orf19.4149.1 – Small ribosomal subunit protein uS17 in Candida albicans

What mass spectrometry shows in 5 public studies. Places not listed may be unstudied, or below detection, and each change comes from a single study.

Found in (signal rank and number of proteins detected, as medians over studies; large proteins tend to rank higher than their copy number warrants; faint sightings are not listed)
  cultured cells; rank 71 of 3600 (3 studies, 46 to 120)
  bone marrow-derived macrophages (Mus musculus with Candida albicans); rank 270 of 9300 (1 study)

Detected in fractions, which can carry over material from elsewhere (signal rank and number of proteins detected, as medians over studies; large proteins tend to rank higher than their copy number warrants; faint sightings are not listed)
  cultured cells, mitochondria; rank 580 of 2000 (1 study)